# Cavia porcellus Fibulin 2 (FBLN2) [H0V730]

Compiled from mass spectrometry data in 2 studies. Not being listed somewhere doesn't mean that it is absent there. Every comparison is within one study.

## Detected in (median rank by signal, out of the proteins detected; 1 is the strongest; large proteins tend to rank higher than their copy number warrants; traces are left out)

sclera; rank 360 of 6100 (1 study)
choroid; rank 950 of 6700 (1 study)

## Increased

left ventricle free wall of guinea pig hearts; aortic constriction plus isoproterenol heart failure vs sham control: 1.3× (n=4)